## Saccharomyces cerevisiae REH1, Cytoplasmic 60S subunit biogenesis factor REH1 [Q06709]

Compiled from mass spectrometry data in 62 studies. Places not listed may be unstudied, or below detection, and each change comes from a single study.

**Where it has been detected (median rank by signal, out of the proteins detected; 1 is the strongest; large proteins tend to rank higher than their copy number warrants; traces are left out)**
cultured cells [rank 1400 of 3500 (57 studies, middle half 1100 to 1600)]
meiotic cells [rank 1500 of 2600 (1 study)]
colonies [rank 1700 of 2500 (1 study)]

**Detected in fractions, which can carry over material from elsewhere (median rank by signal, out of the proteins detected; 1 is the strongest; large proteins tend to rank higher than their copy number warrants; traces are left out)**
cultured cells, crude membranes [rank 310 of 3500 (1 study)]
cultured cells, carbonate-washed membranes [rank 540 of 2900 (1 study)]
cultured cells, ER membranes, Rtn1 immunoisolation [rank 430 of 1600 (1 study)]
cultured cells, 78,000 g pellet [rank 640 of 2800 (1 study)]

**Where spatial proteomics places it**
cytosol [yeast cells]

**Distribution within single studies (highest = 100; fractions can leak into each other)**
fractions of cultured cells: ER membranes, Rtn1 immunoisolation 100, crude membranes 77, carbonate-washed membranes 52, whole 39
fractions of cultured cells: 30 kDa filter retentate 100, 100 kDa filter retentate 84
fractions of cultured cells: 78,000 g pellet 100, cytosol 46, 24,000 g pellet 41, 1,000 g pellet 30, down to 3,000 g pellet 16

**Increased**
Zeocin vs untreated, in wild-type cells [chromatin fraction of alpha-factor G1-arrested Saccharomyces cerevisiae cells]: 1.3-fold (n=3)
spe1 deletion vs wild type, both under 6 h nitrogen starvation [Saccharomyces cerevisiae BY4741 yeast cells]: 1.9-fold (n=4)
8 mM DTT (2 h) vs untreated [whole-cell homogenate of Saccharomyces cerevisiae (strain SSY122) cells grown in SCD medium]: 1.5-fold (n=3)

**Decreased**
nitrogen limitation (C/N 30) vs carbon limitation [Saccharomyces cerevisiae chemostat cultures at dilution rate 0.2 per hour]: 1.9-fold (n=2)
nitrogen limitation (C/N 50) vs carbon limitation [Saccharomyces cerevisiae chemostat cultures at dilution rate 0.2 per hour]: 2-fold (n=2)
nitrogen limitation (C/N 115) vs carbon limitation [Saccharomyces cerevisiae chemostat cultures at dilution rate 0.2 per hour]: 1.8-fold (n=2)

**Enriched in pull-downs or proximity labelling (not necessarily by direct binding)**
eGFP-Atg8 pull-down (Ede1 AIM mutant) vs untagged control [anti-GFP pull-downs from rapamycin-treated Saccharomyces cerevisiae cells]: 2.4-fold (n=4)
Prp43-TAP pull-down vs untagged control pull-down [TAP pull-downs from Saccharomyces cerevisiae BY4741 cells grown in YPD]: 9.2-fold (n=4)